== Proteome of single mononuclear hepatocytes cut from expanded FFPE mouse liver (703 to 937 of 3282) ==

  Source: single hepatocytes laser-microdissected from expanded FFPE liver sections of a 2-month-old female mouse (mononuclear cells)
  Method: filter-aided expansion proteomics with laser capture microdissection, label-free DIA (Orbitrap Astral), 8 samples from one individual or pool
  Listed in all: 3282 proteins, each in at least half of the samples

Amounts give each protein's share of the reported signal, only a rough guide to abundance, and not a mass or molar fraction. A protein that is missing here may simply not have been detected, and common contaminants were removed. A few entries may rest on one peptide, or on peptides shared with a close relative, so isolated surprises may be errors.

gene name	share (ppm)	detected in
Mogs	260	7/8
Npm1	260	8/8
Ddi2	260	8/8
Hdhd3	260	8/8
Arf3/Arf1	260	8/8
Eif5b	260	8/8
Cpa4	260	8/8
Preb	260	8/8
Pdhb	250	8/8
Mmaa	250	8/8
Gpd2	250	8/8
H6pd	250	8/8
C1qbp	250	7/8
Psmd3	250	8/8
Ahsa1	250	8/8
Apoa1	250	8/8
Tecr	250	8/8
Dad1	250	8/8
Actr3	250	8/8
Lamp1	250	8/8
Dync1h1	250	8/8
Mup20	250	8/8
Sec22b	250	8/8
Elavl1	250	8/8
Gamt	240	8/8
Slco1a1	240	7/8
Prkcsh	240	8/8
Atp1b1	240	8/8
Gnas	240	8/8
Psmd14	240	8/8
Ttc39c	240	8/8
Tf	240	8/8
Anxa7	240	8/8
Aqp1	240	8/8
Syncrip	240	8/8
Capzb	240	8/8
Etf1	240	8/8
Nop58	240	8/8
Gk	240	8/8
Atp11c	240	8/8
Rmdn3	240	8/8
Stbd1	240	8/8
Cyp2c54	240	8/8
Pgd	240	8/8
Acy3	240	8/8
Fga	240	8/8
Sfxn2	240	8/8
Chchd3	240	8/8
Agpat2	240	7/8
Insrr	240	7/8
Aspg	230	8/8
Ugt1a9	230	8/8
Ppid	230	8/8
Nfib	230	8/8
Iqgap2	230	8/8
Eprs1	230	8/8
Xdh	230	8/8
Ndufb4	230	8/8
Slc25a15	230	8/8
Erp44	230	7/8
Ndufs7	230	8/8
Cct6a	230	8/8
Naprt	230	8/8
Tubb5	230	8/8
Vkorc1	230	8/8
Psmd6	230	8/8
Sec13	230	8/8
Psmd11	230	8/8
Glod4	230	8/8
Cpox	230	8/8
Hspa4	230	8/8
Dhx9	230	8/8
Ppp2cb/Ppp2ca	230	8/8
Fth1	230	8/8
Gne	230	7/8
Lasp1	230	8/8
Txnrd1	230	8/8
Galk1	230	7/8
Mlycd	230	8/8
Slc25a22	220	8/8
H2az1/H2az2	220	8/8
Pafah1b1	220	8/8
Pgam1	220	8/8
Acp1	220	8/8
Psmc4	220	8/8
Bpnt1	220	8/8
Cyp4a12a	220	8/8
Nop56	220	8/8
Psmb5	220	8/8
Plbd1	220	8/8
Atp5pf	220	8/8
C3	220	8/8
Dnajc3	220	8/8
Bzw1	220	8/8
Asah1	220	7/8
Ube2d3	220	8/8
Tdo2	220	8/8
Pck1	220	8/8
Tmem205	220	8/8
Gmps	220	8/8
Psmd1	220	7/8
Myl12b	220	8/8
Ap2m1	210	8/8
Ndufa8	210	8/8
C8a	210	6/8
Rps28	210	8/8
Bcap31	210	6/8
Hmgb1	210	8/8
Tardbp	210	8/8
Pdcd6ip	210	8/8
Ndufc2	210	7/8
Nars1	210	8/8
Rps24	210	8/8
Fech	210	8/8
Lpcat3	210	8/8
Atic	210	8/8
Rab18	210	8/8
Rnh1	210	8/8
Rtcb	210	8/8
Rps27l	210	8/8
Hars1	210	8/8
Hykk	210	8/8
Myl6	210	8/8
Fabp2	210	8/8
Iyd	210	8/8
Sec31a	210	8/8
Gfm1	210	8/8
Ttpa	210	8/8
Ces2c	200	8/8
Psmd7	200	8/8
Psmc2	200	8/8
Naxe	200	8/8
Ndufa9	200	8/8
Fkbp4	200	8/8
Gstt2	200	8/8
Pcyox1	200	8/8
Ebp	200	8/8
Echdc1	200	8/8
Eif2s1	200	8/8
Eif3k	200	8/8
Ttr	200	7/8
Grpel1	200	8/8
Urod	200	8/8
Ube2v1/Ube2v2	200	8/8
Ndufa7	200	8/8
Atad3a	200	8/8
Naca	200	8/8
Isg15	200	8/8
Psmd2	200	8/8
Ctnnd1	200	8/8
Pdia5	200	8/8
Acy1	200	8/8
Khsrp	200	8/8
Sacm1l	200	8/8
Pkm	200	8/8
Arcn1	200	8/8
Entpd5	200	8/8
Ptpn6	200	7/8
Nit1	200	8/8
Mtarc1	200	8/8
Nipsnap1	200	8/8
Sec11a	200	8/8
Kyat1	200	8/8
Thoc5	190	4/8
Mtdh	190	7/8
Ndufs8	190	8/8
Tmed9	190	8/8
Arf6	190	8/8
Eif3c	190	8/8
Acsm3	190	8/8
Bsn	190	8/8
Lta4h	190	8/8
Hacd3	190	8/8
Usp5	190	8/8
Vps35	190	8/8
Psme2	190	8/8
Sec31b	190	8/8
Raly	190	8/8
Hnrnpc	190	8/8
Agmat	190	8/8
Sf3b3	190	8/8
Gck	190	8/8
Hagh	190	8/8
Fgg	190	8/8
Farsa	190	8/8
Psmc5	190	8/8
Fmnl2	190	6/8
Ide	190	8/8
Ap2a2	190	8/8
Vapb	190	8/8
Apoe	190	8/8
Eif2s3x	190	8/8
Ctsz	190	8/8
Nucb1	190	8/8
Otub1	190	8/8
Calm1/Calm2/Calm3	190	8/8
Tpp2	190	8/8
Gsta2/Gsta1	190	7/8
Lactb	190	7/8
Ddah1	190	7/8
Hdgf	190	8/8
Srpra	190	8/8
Psmd12	190	8/8
Vwa5a	190	8/8
Skp1	190	8/8
Ahcyl1	180	8/8
Ddx1	180	8/8
Gc	180	7/8
Carhsp1	180	8/8
Rer1	180	8/8
Rars1	180	8/8
Ephb6	180	6/8
Tmem254	180	7/8
Dlat	180	8/8
Tmed5	180	8/8
Iars1	180	8/8
Cpne3	180	8/8
Plpbp	180	8/8
Yars1	180	8/8
Myg1	180	8/8
Ctsd	180	8/8
Eif3l	180	8/8
Rps17	180	8/8
Txndc5	180	8/8
Wdr1	180	8/8
Ndufb11	180	8/8
Ndufb3	180	7/8
Mal2	180	8/8
Mtnd1	180	8/8
Nipsnap3b	180	8/8
Ggcx	180	7/8
Ap1b1	180	8/8
Pter	180	8/8
Eif4b	180	8/8
Apob	180	8/8